## CDC5 (Cell division cycle 5-like protein) in Arabidopsis thaliana

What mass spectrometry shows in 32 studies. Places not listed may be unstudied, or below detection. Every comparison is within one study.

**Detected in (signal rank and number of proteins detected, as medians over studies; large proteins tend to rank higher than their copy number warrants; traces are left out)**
• embryo  rank 940 of 1900 (1 study)
• mature pollen  rank 1500 of 3700 (1 study)
• leaf  rank 1600 of 3200 (3 studies, 1500 to 1700)
• seed  rank 2500 of 7800 (1 study)
• cultured cells  rank 2000 of 4700 (2 studies, 1800 to 2300)
• whole plant  rank 2400 of 5600 (4 studies, 1300 to 3000)
• cell suspension culture  rank 2300 of 4800 (1 study)
• seedling  rank 2500 of 5000 (9 studies, middle half 2100 to 2700)
• shoot  rank 2600 of 4100 (2 studies, 2300 to 2900)
• root  rank 3700 of 6200 (4 studies, 960 to 5300)

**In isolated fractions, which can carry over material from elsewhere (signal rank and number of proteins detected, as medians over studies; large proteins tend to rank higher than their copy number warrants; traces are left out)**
• leaf nuclei, nuclear extract  rank 74 of 1600 (1 study)
• inflorescence, nuclei-enriched extract  rank 220 of 3200 (1 study)
• leaf, cell wall  rank 300 of 2300 (1 study)
• root, plasma membrane  rank 740 of 4800 (1 study)
• cultured cells, clathrin-coated vesicles  rank 660 of 3400 (1 study)

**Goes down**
• carbon starvation vs control with carbon, in Arabidopsis thaliana Col-0 plants: 15-fold (n=4)
• nitrogen starvation vs control with nitrogen, in Arabidopsis thaliana Col-0 plants: 1.8-fold (n=4)
• carbon starvation vs control with carbon, in atg7 knockout, in Arabidopsis thaliana plants: 19-fold (n=4)
• nitrogen starvation vs control with nitrogen, in atg7 knockout, in Arabidopsis thaliana plants: 3.1-fold (n=4); this study has 2 more such comparisons

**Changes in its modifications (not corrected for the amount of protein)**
• T407 and/or T413 phosphorylation (P92948): phosphate vs phosphate-starved, in Arabidopsis thaliana suspension cell cultures: quantified only in phosphate (n=4)